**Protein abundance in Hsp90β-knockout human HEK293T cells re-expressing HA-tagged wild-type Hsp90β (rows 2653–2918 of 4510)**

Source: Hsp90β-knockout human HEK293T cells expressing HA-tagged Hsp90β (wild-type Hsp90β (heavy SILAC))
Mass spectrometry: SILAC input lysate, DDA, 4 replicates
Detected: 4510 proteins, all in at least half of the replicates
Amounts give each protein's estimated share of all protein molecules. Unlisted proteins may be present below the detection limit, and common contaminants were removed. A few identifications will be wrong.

2653. POLR2B [P30876]  15 ppm
2654. ACBD6 [Q9BR61]  15 ppm
2655. RBM7 [Q9Y580]  15 ppm
2656. NIPSNAP3A [Q9UFN0]  15 ppm
2657. VARS2 [Q5ST30]  15 ppm
2658. POLD2 [P49005]  14 ppm
2659. TRIP10 [Q15642]  14 ppm
2660. FXYD6 [Q9H0Q3]  14 ppm
2661. TMEM65 [Q6PI78]  14 ppm
2662. H7C417 CRAL-TRIO domain-containing protein  14 ppm
2663. GEMIN2 [O14893]  14 ppm
2664. IRF2BPL [Q9H1B7]  14 ppm
2665. WRAP53 [Q9BUR4]  14 ppm
2666. ATP6V0B [Q99437]  14 ppm
2667. SACM1L [Q9NTJ5]  14 ppm
2668. BOD1 [Q96IK1]  14 ppm
2669. MAD2L1 [Q13257]  14 ppm
2670. RP2 [O75695]  14 ppm
2671. ARFGAP3 [Q9NP61]  14 ppm
2672. NHEJ1 [Q9H9Q4]  14 ppm
2673. CASP2 [P42575]  14 ppm
2674. MED20 [Q9H944]  14 ppm
2675. KDM1A [O60341]  14 ppm
2676. MYEF2 [Q9P2K5]  14 ppm
2677. PPP1R12A [O14974]  14 ppm
2678. TMA16 [Q96EY4]  14 ppm
2679. TRAPPC1 [Q9Y5R8]  14 ppm
2680. GCFC2 [P16383]  14 ppm
2681. RMDN1 [Q96DB5]  14 ppm
2682. LUC7L [Q9NQ29]  14 ppm
2683. PKN2 [Q16513]  14 ppm
2684. C5orf22 [Q49AR2]  14 ppm
2685. NDUFB6 [O95139]  14 ppm
2686. BRAT1 [Q6PJG6]  14 ppm
2687. HSPA13 [P48723]  14 ppm
2688. ZC3H4 [Q9UPT8]  14 ppm
2689. IPO11 [Q9UI26]  14 ppm
2690. MAGT1 [Q9H0U3]  14 ppm
2691. GOSR1 [O95249]  14 ppm
2692. NT5C3A [Q9H0P0]  14 ppm
2693. BCKDHA [P12694]  14 ppm
2694. GTPBP3 [Q969Y2]  14 ppm
2695. MEPCE [Q7L2J0]  14 ppm
2696. WDR18 [Q9BV38]  14 ppm
2697. FNTB [P49356]  14 ppm
2698. RABL3 [Q5HYI8]  14 ppm
2699. NEK9 [Q8TD19]  14 ppm
2700. CCDC32 [Q9BV29]  14 ppm
2701. SUN2 [Q9UH99]  14 ppm
2702. PLOD3 [O60568]  14 ppm
2703. LAMTOR4 [Q0VGL1]  14 ppm
2704. TCEAL4 [Q96EI5]  14 ppm
2705. BLOC1S2 [Q6QNY1]  14 ppm
2706. FLNC [Q14315]  14 ppm
2707. PI4KB [Q9UBF8]  14 ppm
2708. POLR2M [Q6EEV4]  14 ppm
2709. PKIB [Q9C010]  14 ppm
2710. DNAJC1 [Q96KC8]  13 ppm
2711. NKRF [O15226]  13 ppm
2712. LNPK [Q9C0E8]  13 ppm
2713. RANBP9 [Q96S59]  13 ppm
2714. MALSU1 [Q96EH3]  13 ppm
2715. SLC25A22/SLC25A18 [Q9H936]  13 ppm
2716. CETN2 [P41208]  13 ppm
2717. SHMT1 [P34896]  13 ppm
2718. TTC38 [Q5R3I4]  13 ppm
2719. APLP2 [Q06481]  13 ppm
2720. TRAFD1 [O14545]  13 ppm
2721. MED15 [Q96RN5]  13 ppm
2722. FLAD1 [Q8NFF5]  13 ppm
2723. MAD1L1 [Q9Y6D9]  13 ppm
2724. HEMK2 [Q9Y5N5]  13 ppm
2725. PHKG2 [P15735]  13 ppm
2726. SCRN2 [Q96FV2]  13 ppm
2727. MAGED1 [Q9Y5V3]  13 ppm
2728. GOLM1 [Q8NBJ4]  13 ppm
2729. IP6K1 [Q92551]  13 ppm
2730. RDH14 [Q9HBH5]  13 ppm
2731. OTULIN [Q96BN8]  13 ppm
2732. NUCB1 [Q02818]  13 ppm
2733. CHMP3 [Q9Y3E7]  13 ppm
2734. ARK2N [Q96B23]  13 ppm
2735. ARMC8 [Q8IUR7]  13 ppm
2736. LIMD1 [Q9UGP4]  13 ppm
2737. UAP1L1 [Q3KQV9]  13 ppm
2738. MLST8 [Q9BVC4]  13 ppm
2739. RIOK1 [Q9BRS2]  13 ppm
2740. TCF25 [Q9BQ70]  13 ppm
2741. TSC22D4 [Q9Y3Q8]  13 ppm
2742. HECTD1 [Q9ULT8]  13 ppm
2743. NPC1 [O15118]  13 ppm
2744. GABPA [Q06546]  13 ppm
2745. EXOC8 [Q8IYI6]  13 ppm
2746. ALDH4A1 [P30038]  13 ppm
2747. METTL1 [Q9UBP6]  13 ppm
2748. TSEN15 [Q8WW01]  13 ppm
2749. ANKFY1 [Q9P2R3]  13 ppm
2750. MPP7 [Q5T2T1]  13 ppm
2751. GGA2 [Q9UJY4]  13 ppm
2752. TRMT61A [Q96FX7]  13 ppm
2753. IFT46 [Q9NQC8]  13 ppm
2754. SPPL2A [Q8TCT8]  13 ppm
2755. CDC42EP1 [Q00587]  13 ppm
2756. LRRC1 [Q9BTT6]  13 ppm
2757. FIP1L1 [Q6UN15]  13 ppm
2758. BOP1 [Q14137]  13 ppm
2759. RNF126 [Q9BV68]  13 ppm
2760. QNG1 [Q5T6V5]  13 ppm
2761. FLOT1 [O75955]  13 ppm
2762. STX3 [Q13277]  13 ppm
2763. WASH3P/WASH2P/WASHC1 [C4AMC7]  13 ppm
2764. FAR1 [Q8WVX9]  13 ppm
2765. SNRNP40 [Q96DI7]  12 ppm
2766. CSRP2 [Q16527]  12 ppm
2767. EMC10 [Q5UCC4]  12 ppm
2768. BABAM1 [Q9NWV8]  12 ppm
2769. RABEPK [Q7Z6M1]  12 ppm
2770. BROX [Q5VW32]  12 ppm
2771. EHD4 [Q9H223]  12 ppm
2772. NUCKS1 [Q9H1E3]  12 ppm
2773. DCAF16 [Q9NXF7]  12 ppm
2774. PTPMT1 [Q8WUK0]  12 ppm
2775. TPM1 [H7BYY1]  12 ppm
2776. JAM3 [Q9BX67]  12 ppm
2777. AUP1 [Q9Y679]  12 ppm
2778. MORF4L2 [Q15014]  12 ppm
2779. POMK [Q9H5K3]  12 ppm
2780. CEP41 [Q9BYV8]  12 ppm
2781. AGA [P20933]  12 ppm
2782. STAG2 [Q8N3U4]  12 ppm
2783. MBD3 [O95983]  12 ppm
2784. PDLIM2 [Q96JY6]  12 ppm
2785. VPS52 [Q8N1B4]  12 ppm
2786. TOMM7 [Q9P0U1]  12 ppm
2787. ATP6V1D [Q9Y5K8]  12 ppm
2788. ISCU [Q9H1K1]  12 ppm
2789. UFL1 [O94874]  12 ppm
2790. PDP1 [Q9P0J1]  12 ppm
2791. H1-10 [Q92522]  12 ppm
2792. CRAT [P43155]  12 ppm
2793. CHM [P24386]  12 ppm
2794. ARHGEF2 [Q92974]  12 ppm
2795. AP2A1 [O95782]  12 ppm
2796. CDS2 [O95674]  12 ppm
2797. DDX18 [Q9NVP1]  12 ppm
2798. CCDC12 [Q8WUD4]  12 ppm
2799. MIA3 [Q5JRA6]  12 ppm
2800. TIMM22 [Q9Y584]  12 ppm
2801. XPNPEP3 [Q9NQH7]  12 ppm
2802. ABCD1 [P33897]  12 ppm
2803. PLA2G4A [P47712]  12 ppm
2804. PALLD [Q8WX93]  12 ppm
2805. RPP25L [Q8N5L8]  12 ppm
2806. IFIT5 [Q13325]  12 ppm
2807. CHD4 [Q14839]  12 ppm
2808. NUP205 [Q92621]  12 ppm
2809. ANK2 [Q01484]  12 ppm
2810. SMU1 [Q2TAY7]  12 ppm
2811. MNAT1 [P51948]  12 ppm
2812. CCDC97 [Q96F63]  12 ppm
2813. ZFPL1 [O95159]  11 ppm
2814. SNX4 [O95219]  11 ppm
2815. PRRC2A [P48634]  11 ppm
2816. NFKB2 [Q00653]  11 ppm
2817. GOLGB1 [Q14789]  11 ppm
2818. CNOT3 [O75175]  11 ppm
2819. EIF2B5 [Q13144]  11 ppm
2820. SZRD1 [Q7Z422]  11 ppm
2821. NUP214 [P35658]  11 ppm
2822. TERF2IP [Q9NYB0]  11 ppm
2823. GCLC [P48506]  11 ppm
2824. TM9SF4 [Q92544]  11 ppm
2825. MVB12A [Q96EY5]  11 ppm
2826. RBM25 [P49756]  11 ppm
2827. RABIF [P47224]  11 ppm
2828. GEMIN4 [P57678]  11 ppm
2829. ASH2L [Q9UBL3]  11 ppm
2830. BABAM2 [Q9NXR7]  11 ppm
2831. GGPS1 [O95749]  11 ppm
2832. ACOT9 [Q9Y305]  11 ppm
2833. FAM114A1 [Q8IWE2]  11 ppm
2834. CPSF2 [Q9P2I0]  11 ppm
2835. ATXN2 [Q99700]  11 ppm
2836. PUS1 [Q9Y606]  11 ppm
2837. DUSP12 [Q9UNI6]  11 ppm
2838. NDC80 [O14777]  11 ppm
2839. IGF1R [P08069]  11 ppm
2840. SLC39A7 [Q92504]  11 ppm
2841. USP39 [Q53GS9]  11 ppm
2842. QSOX2 [Q6ZRP7]  11 ppm
2843. RAP1A [P62834]  11 ppm
2844. NCOA2 [Q15596]  11 ppm
2845. CRIP2 [P52943]  11 ppm
2846. TBL2 [Q9Y4P3]  11 ppm
2847. RETREG3 [Q86VR2]  11 ppm
2848. ALG5 [Q9Y673]  11 ppm
2849. PVR [P15151]  11 ppm
2850. HTRA2 [O43464]  11 ppm
2851. ELMOD2 [Q8IZ81]  11 ppm
2852. FBXL15 [Q9H469]  11 ppm
2853. USP28 [Q96RU2]  11 ppm
2854. FAM120A [Q9NZB2]  11 ppm
2855. DDA1 [Q9BW61]  11 ppm
2856. TRMT10A [Q8TBZ6]  11 ppm
2857. HNRNPUL2 [Q1KMD3]  11 ppm
2858. GOLGA7 [Q7Z5G4]  11 ppm
2859. NFATC2IP [Q8NCF5]  11 ppm
2860. MED11 [Q9P086]  11 ppm
2861. ESYT2 [A0FGR8]  11 ppm
2862. KNSTRN [Q9Y448]  11 ppm
2863. SMPDL3B [Q92485]  11 ppm
2864. TBCD [Q9BTW9]  11 ppm
2865. STRN4 [Q9NRL3]  11 ppm
2866. FANCI [Q9NVI1]  11 ppm
2867. NUP54 [Q7Z3B4]  11 ppm
2868. CSTF3 [Q12996]  11 ppm
2869. PPP4R3A [Q6IN85]  11 ppm
2870. TBCC [Q15814]  11 ppm
2871. SASS6 [Q6UVJ0]  11 ppm
2872. STK38 [Q15208]  11 ppm
2873. ZWINT [O95229]  11 ppm
2874. WDR26 [Q9H7D7]  11 ppm
2875. PLK1 [P53350]  11 ppm
2876. SLC25A12 [O75746]  11 ppm
2877. PTGFRN [Q9P2B2]  11 ppm
2878. TMTC3 [Q6ZXV5]  11 ppm
2879. DTNA/DTNB [Q9Y4J8]  11 ppm
2880. NT5C [Q8TCD5]  11 ppm
2881. ERC1 [Q8IUD2]  11 ppm
2882. NDUFV3 [P56181]  11 ppm
2883. DUS1L [Q6P1R4]  11 ppm
2884. MAIP1 [Q8WWC4]  11 ppm
2885. RNF214 [Q8ND24]  10 ppm
2886. PWP1 [Q13610]  10 ppm
2887. TPBG [Q13641]  10 ppm
2888. TKFC [Q3LXA3]  10 ppm
2889. NCAPD3 [P42695]  10 ppm
2890. SUPV3L1 [Q8IYB8]  10 ppm
2891. YTHDF1 [Q9BYJ9]  10 ppm
2892. PBLD [P30039]  10 ppm
2893. RAB9B [Q9NP90]  10 ppm
2894. TCAF1 [Q9Y4C2]  10 ppm
2895. LUC7L3 [O95232]  10 ppm
2896. RMND5A [Q9H871]  10 ppm
2897. MAPT [P10636]  10 ppm
2898. GALM [Q96C23]  10 ppm
2899. ALDH16A1 [Q8IZ83]  10 ppm
2900. GTF3C5 [Q9Y5Q8]  10 ppm
2901. MGAT2 [Q10469]  10 ppm
2902. EBNA1BP2 [Q99848]  10 ppm
2903. CEP170 [Q5SW79]  10 ppm
2904. PUM1 [Q14671]  10 ppm
2905. HSDL1 [Q3SXM5]  10 ppm
2906. GSK3A [P49840]  10 ppm
2907. QTRT1 [Q9BXR0]  10 ppm
2908. CERS1 [P27544]  10 ppm
2909. PDXP [Q96GD0]  10 ppm
2910. VAC14 [Q08AM6]  10 ppm
2911. DFFB [O76075]  10 ppm
2912. ZFR [Q96KR1]  10 ppm
2913. CYFIP2 [Q96F07]  10 ppm
2914. SNX17 [Q15036]  10 ppm
2915. BPNT2 [Q9NX62]  10 ppm
2916. ECSIT [Q9BQ95]  10 ppm
2917. ASPSCR1 [Q9BZE9]  10 ppm
2918. RNF2 [Q99496]  9.9 ppm